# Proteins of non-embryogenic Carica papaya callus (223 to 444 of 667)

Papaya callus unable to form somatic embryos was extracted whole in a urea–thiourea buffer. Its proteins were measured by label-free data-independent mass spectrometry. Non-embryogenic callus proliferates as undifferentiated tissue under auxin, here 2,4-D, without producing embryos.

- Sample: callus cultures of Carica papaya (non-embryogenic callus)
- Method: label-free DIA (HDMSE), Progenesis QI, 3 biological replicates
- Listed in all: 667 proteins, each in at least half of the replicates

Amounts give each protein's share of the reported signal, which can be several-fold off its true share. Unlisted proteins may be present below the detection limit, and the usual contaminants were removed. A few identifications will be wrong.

id,name,abundance (ppm)
evm.model.supercontig_51.115,glutamate dehydrogenase 2,970
evm.model.supercontig_5.123,eukaryotic translation initiation factor 4A1,970
evm.model.supercontig_1.107,UDP-glucose 6-dehydrogenase family,970
evm.model.supercontig_58.105,plastid developmental DAG,970
evm.model.supercontig_37.186,Cyclophilin-like peptidyl-prolyl cis-trans isomerase family,960
evm.model.supercontig_26.50,tubulin beta-1 chain,950
evm.model.supercontig_862.6,NAD-dependent glycerol-3-phosphate dehydrogenase family,930
evm.model.supercontig_260.3,Heat shock 70 (Hsp 70) family,930
evm.model.supercontig_70.83,vacuolar ATP synthase subunit C (VATC) V-ATPase C subunit vacuolar proton pump C subunit (DET3),930
evm.model.supercontig_60.52,ATP synthase D chain,900
evm.model.supercontig_298.1,glutamine synthetase 2,900
evm.model.supercontig_6.218,Serine carboxypeptidase S28 family,890
evm.model.supercontig_23.137,ATP-dependent caseinolytic (Clp) protease crotonase family,890
evm.model.supercontig_0.14,beta-D-xylosidase 4,880
evm.model.supercontig_62.141,coatomer gamma-2 gamma-2 coat gamma-2 COP,860
evm.model.supercontig_4.81,glyceraldehyde 3-phosphate dehydrogenase A subunit 2,860
evm.model.supercontig_78.23,hexokinase 2,860
evm.model.supercontig_112.96,kinase with tetratricopeptide repeat domain-containing,850
evm.model.supercontig_53.41,GTP binding Elongation factor Tu family,850
evm.model.supercontig_148.3,N-terminal nucleophile aminohydrolases (Ntn hydrolases) superfamily,840
evm.model.supercontig_677.4,FAD-binding Berberine family,840
evm.TU.contig_28852.3,cinnamyl alcohol dehydrogenase 7,830
evm.model.supercontig_3.135,transferase-like superfamily,830
evm.model.supercontig_64.149,NAD kinase 2,810
evm.model.supercontig_52.64,DYNAMIN-like 1D,810
evm.model.supercontig_209.33,ketol-acid reductoisomerase,800
evm.model.supercontig_50.116,glutathione S-transferase F4,800
evm.model.supercontig_13.148,Adenylate kinase family,800
evm.model.supercontig_79.5,regulatory particle non-ATPase 12A,800
evm.model.supercontig_999.3,TCP-1 cpn60 chaperonin family,790
evm.model.supercontig_1420.2,Subtilase family,790
evm.model.supercontig_115.27,acetyl Co-enzyme a carboxylase biotin carboxylase subunit,780
evm.model.supercontig_20.71,aspartate aminotransferase,780
evm.model.supercontig_53.32,20S proteasome alpha subunit E1,780
evm.model.supercontig_3.176,SPFH Band 7 PHB domain-containing membrane-associated family,770
evm.model.supercontig_54.82,RmlC-like cupins superfamily,760
evm.model.supercontig_62.100,like cupins superfamily,760
evm.model.supercontig_130.25,prohibitin 2,750
evm.model.supercontig_200.16,Granulin repeat cysteine protease family,750
evm.model.supercontig_29.25,nucleotide-rhamnose synthase epimerase-reductase,750
evm.model.supercontig_31.7,60S acidic ribosomal family,750
evm.model.supercontig_70.82,phosphate transporter 3 1,750
evm.model.supercontig_6.13,ADP-ribosylation factor-like A1C,750
evm.model.supercontig_33.14,Ribosomal L18e L15 superfamily,740
evm.model.supercontig_55.115,poly(A) binding 4,730
evm.model.supercontig_211.35,Thiolase family,730
evm.model.supercontig_309.6,general regulatory factor 8,720
evm.model.supercontig_87.102,Saposin-like aspartyl protease family,720
evm.model.supercontig_18.186,NAD-dependent malic enzyme 2,710
evm.model.supercontig_67.69,Ribosomal S5 Elongation factor G III V family,710
evm.model.supercontig_81.140,triosephosphate isomerase,700
evm.model.supercontig_179.12,TCP-1 cpn60 chaperonin family,700
evm.TU.contig_39921.1,Thioredoxin superfamily,690
evm.model.supercontig_59.122,glutathione-disulfide reductase,690
evm.model.supercontig_1196.1,Ribosomal L11 family,690
evm.model.supercontig_136.24,Chaperone htpG family,680
evm.model.supercontig_112.92,tubulin beta 8,680
evm.model.supercontig_7.207,NADP-malic enzyme 3,670
evm.model.supercontig_12.233,IAA carboxylmethyltransferase 1,670
evm.model.supercontig_8.261,20S proteasome alpha subunit E1,670
evm.model.supercontig_106.56,vaculolar sorting receptor 3,670
evm.model.supercontig_37.20,beta-galactosidase 3,660
evm.model.supercontig_108.34,Isocitrate isopropylmalate dehydrogenase family,660
evm.model.supercontig_29.105,Tetratricopeptide repeat (TPR)-like superfamily,660
evm.model.supercontig_77.103,glutathione S-transferase TAU 25,650
evm.model.supercontig_8.178,peroxisomal 3-keto-acyl- thiolase 2,650
evm.model.supercontig_49.84,Peroxidase superfamily,650
evm.model.supercontig_6.311,aconitase 1,630
evm.model.supercontig_43.74,nuclear transport factor 2B,630
evm.model.supercontig_151.18,Plant invertase pectin methylesterase inhibitor superfamily,630
evm.model.supercontig_146.36,S-adenosylmethionine synthetase 1,630
evm.model.supercontig_8.154,cytochrome B5 isoform B,620
evm.model.supercontig_14.35,V0 A0 subunit C D,600
evm.model.supercontig_5.322,Thiamin diphosphate-binding fold (THDP-binding) superfamily,600
evm.model.supercontig_327.2,AAA-type ATPase family,600
evm.model.supercontig_97.13,RNA-binding (RRM RBD RNP motifs) family,600
evm.model.supercontig_1.380,glutathione S-transferase TAU 18,590
evm.model.supercontig_19.103,alpha-soluble NSF attachment 2,590
evm.model.supercontig_36.68,phosphoglucose isomerase 1,590
evm.model.supercontig_29.53,Chaperone htpG family,580
evm.model.supercontig_26.235,TCP-1 cpn60 chaperonin family,580
evm.model.supercontig_998.4,Chaperone htpG family,570
evm.model.supercontig_85.41,Disease resistance-responsive (dirigent ) family,570
evm.model.supercontig_11.144,pyridoxine biosynthesis,570
evm.model.supercontig_214.14,Peptidase M1 family,570
evm.model.supercontig_95.75,xylose isomerase family,570
evm.model.supercontig_1.195,phosphatase 2A subunit A2,560
evm.model.supercontig_64.119,N-terminal nucleophile aminohydrolases (Ntn hydrolases) superfamily,560
evm.model.supercontig_13.7,phosphatase 2A subunit A2,560
evm.model.supercontig_30.148,K-box region and MADS-box transcription factor family,560
evm.model.supercontig_2.253,Disease resistance (TIR-NBS-LRR class) family,550
evm.model.supercontig_74.21,glutathione peroxidase 6,550
evm.model.supercontig_119.100,Peroxidase superfamily,550
evm.model.supercontig_1.329,Glutathione S-transferase family,540
evm.model.supercontig_135.6,Single hybrid motif superfamily,540
evm.model.supercontig_728.2,histidine-containing phosphotransmitter 2,540
evm.model.supercontig_13.196,,530
evm.model.supercontig_1222.2,ADP ATP carrier 1,530
evm.model.supercontig_10.152,Inorganic H pyrophosphatase family,520
evm.model.supercontig_29.122,Cupredoxin superfamily,510
evm.model.supercontig_84.87,Leucine-rich repeat (LRR) family,510
evm.model.supercontig_929.2,secretion-associated RAS super family 2,500
evm.TU.contig_33773.1,acyl- -binding domain 3,500
evm.model.supercontig_32.53,glyceraldehyde-3-phosphate dehydrogenase C2,500
evm.model.supercontig_10.6,Polyketide cyclase dehydrase and lipid transport superfamily,500
evm.model.supercontig_14.110,glycine-rich protein,500
evm.model.supercontig_52.175,phosphoenolpyruvate carboxylase 1,500
evm.model.supercontig_6.278,N-terminal nucleophile aminohydrolases (Ntn hydrolases) superfamily,490
evm.model.supercontig_95.58,voltage dependent anion channel 4,490
evm.model.supercontig_87.90,SKU5 similar 5,490
evm.model.supercontig_21.235,Ribosomal L30 L7 family,480
evm.model.supercontig_139.27,beta subunit,480
evm.model.supercontig_36.166,ribosomal S6,480
evm.model.supercontig_36.140,general regulatory factor 11,480
evm.model.supercontig_51.147,Glycosyl hydrolase family,480
evm.TU.contig_30861.1,NAD(P)-binding Rossmann-fold superfamily,480
evm.model.supercontig_2.289,DEA(D H)-box RNA helicase family,470
evm.model.supercontig_29.93,Calcium-binding EF-hand family,470
evm.model.supercontig_19.134,ferritin 4,460
evm.model.supercontig_2.301,Fe superoxide dismutase 1,460
evm.model.supercontig_32.13,2Fe-2S ferredoxin-like superfamily,460
evm.model.supercontig_33.68,cytochrome family subfamily polypeptide 1,460
evm.model.supercontig_157.25,Bifunctional inhibitor lipid-transfer seed storage 2S albumin superfamily,450
evm.model.supercontig_75.61,catalase 2,450
evm.TU.contig_32361.1,glutamate decarboxylase 2,440
evm.TU.contig_30992.3,Plastid-lipid associated PAP fibrillin family,440
evm.model.supercontig_233.7,Afadin alpha-actinin-binding,440
evm.model.supercontig_97.104,phosphoenolpyruvate carboxylase 1,440
evm.model.supercontig_32.137,,440
evm.model.supercontig_285.2,Class II aaRS and biotin synthetases superfamily,430
evm.model.supercontig_83.66,ADP ATP carrier 2,430
evm.model.supercontig_106.98,F1 delta epsilon subunit,430
evm.model.supercontig_25.134,aldehyde dehydrogenase 7B4,430
evm.model.supercontig_20.44,ribophorin II (RPN2) family,430
evm.model.supercontig_9.120,GTP binding Elongation factor Tu family,430
evm.model.supercontig_9.380,cysteine synthase D2,430
evm.model.supercontig_9.67,Adenine nucleotide alpha hydrolases-like superfamily,430
evm.model.supercontig_3.118,Dihydrolipoamide long form,420
evm.model.supercontig_6.23,voltage dependent anion channel 2,420
evm.model.supercontig_48.153,Inorganic H pyrophosphatase family,420
evm.model.supercontig_108.71,Sucrase ferredoxin-like family,420
evm.model.supercontig_1180.1,Phosphofructokinase family,420
evm.model.supercontig_47.43,UDP-glucuronic acid decarboxylase 1,410
evm.model.supercontig_160.8,Tubulin family,400
evm.model.supercontig_165.7,RmlC-like cupins superfamily,400
evm.model.supercontig_2702.1,basic helix-loop-helix (bHLH) DNA-binding superfamily,390
evm.model.supercontig_54.84,20S proteasome beta subunit D1,390
evm.model.supercontig_13.286,Ribosomal L23 L15e family,390
evm.model.supercontig_2.45,actin 1,390
evm.model.supercontig_92.14,adenylosuccinate synthase,390
evm.TU.contig_31439.1,RNA-binding KH domain-containing,380
evm.model.supercontig_130.78,GDSL-like Lipase Acylhydrolase superfamily,380
evm.model.supercontig_94.20,UDP-glucose 6-dehydrogenase family,380
evm.model.supercontig_113.27,Translation elongation factor gamma chain,380
evm.model.supercontig_178.25rcontig_190.,Histone superfamily,380
evm.model.supercontig_1.181,Rad23 UV excision repair family,380
evm.model.supercontig_2.75,glutamate decarboxylase 4,370
evm.model.supercontig_1476.3,pathogenesis-related 4,370
evm.model.supercontig_33.52,cytochrome family subfamily polypeptide 35,370
evm.model.supercontig_128.57,Dihydrolipoamide long form,360
evm.TU.contig_36542.2,FAD-binding Berberine family,360
evm.model.supercontig_89.71,acyl- oxidase 2,360
evm.model.supercontig_6.295,E3 ubiquitin ligase SCF complex subunit SKP1 ASK1 family,350
evm.model.supercontig_21.138,WPP domain 2,350
evm.model.supercontig_42.139,Alcohol dehydrogenase,350
evm.model.supercontig_16.115,,350
evm.model.supercontig_81.7,N-terminal nucleophile aminohydrolases (Ntn hydrolases) superfamily,340
evm.model.supercontig_505.5,AGAMOUS-like 62,340
evm.model.supercontig_131.61,RNA-binding (RRM RBD RNP motifs) family,340
evm.model.supercontig_9.56,Succinyl- alpha subunit,330
evm.model.supercontig_48.43,MIRO-related GTP-ase 1,330
evm.model.supercontig_33.88,TCP-1 cpn60 chaperonin family,330
evm.model.supercontig_3.364,glutamine synthetase 2,330
evm.model.supercontig_883.2,ADP ATP carrier 2,330
evm.model.supercontig_64.102,stromal ascorbate peroxidase,330
evm.model.supercontig_29.188,Aconitase 3-isopropylmalate dehydratase,330
evm.TU.contig_35137.1,cytochrome B5 isoform E,330
evm.model.supercontig_157.12,Sec23 Sec24 transport family,320
evm.model.supercontig_129.15,Zincin-like metalloproteases family,320
evm.model.supercontig_146.45,Thioredoxin superfamily,320
evm.model.supercontig_26.225,,320
evm.TU.contig_31068.3,diaminopimelate epimerase family,320
evm.model.supercontig_157.51,glycine-rich RNA-binding 2,320
evm.TU.contig_34651.1,Heat shock 70 (Hsp 70) family,310
evm.model.supercontig_37.190,Translocon-associated (TRAP) alpha subunit,310
evm.model.supercontig_87.56,like zinc-binding dehydrogenase family,310
evm.model.supercontig_18.28,Ras-related small GTP-binding family,310
evm.model.supercontig_55.36,general regulatory factor 9,310
evm.model.supercontig_100.24,Bifunctional inhibitor lipid-transfer seed storage 2S albumin superfamily,310
evm.model.supercontig_119.51,Mitochondrial substrate carrier family,300
evm.model.supercontig_73.70,glutathione S-transferase tau 7,300
evm.model.supercontig_147.24,Glucose-1-phosphate adenylyltransferase family,300
evm.model.supercontig_165.4,FASCICLIN-like arabinogalactan 6,300
evm.model.supercontig_14.196,Proteasome component (PCI) domain,300
evm.model.supercontig_3.154,Mitochondrial transcription termination factor family,300
evm.model.supercontig_20.188,lysm domain GPI-anchored 1 precursor,300
evm.model.supercontig_182.15,S-formylglutathione hydrolase,290
evm.model.supercontig_84.70,ADP ATP carrier 1,290
evm.model.supercontig_46.175,MIF4G domain-containing MA3 domain-containing,290
evm.model.supercontig_70.71,Glycosyl hydrolase family 38,290
evm.model.supercontig_312.2,actin depolymerizing factor 1,280
evm.model.supercontig_1597.1,translationally controlled tumor,280
evm.model.supercontig_77.83,glyoxalase II 3,280
evm.TU.contig_35130.1,Translin family,270
evm.model.supercontig_85.91,Tubulin binding cofactor C domain-containing,270
evm.model.supercontig_43.88,Target of Myb 1,270
evm.model.supercontig_8.57,succinate dehydrogenase 5,270
evm.model.supercontig_46.176,Heat shock 70 (Hsp 70) family,270
evm.model.supercontig_5.238,Tautomerase MIF superfamily,260
evm.model.supercontig_69.45,beta carbonic anhydrase 4,260
evm.model.supercontig_70.69,Glycosyl hydrolase family 38,260
evm.model.supercontig_56.23,,260
evm.model.supercontig_5.334,Matrixin family,260
evm.TU.contig_27491.2,Cytidine deoxycytidylate deaminase family,260
evm.model.supercontig_62.8,nitrite reductase 1,260
evm.model.supercontig_130.67,GTP-binding 2,260
evm.model.supercontig_69.12,aldehyde dehydrogenase 2B7,260
evm.model.supercontig_808.3,Bifunctional inhibitor lipid-transfer seed storage 2S albumin superfamily,250
evm.model.supercontig_8.107,,240
evm.model.supercontig_33.57,cytochrome family subfamily polypeptide 2,240
evm.model.supercontig_37.107,translocase of the inner mitochondrial membrane 13,240
evm.model.supercontig_6.415,Translation initiation factor IF6,240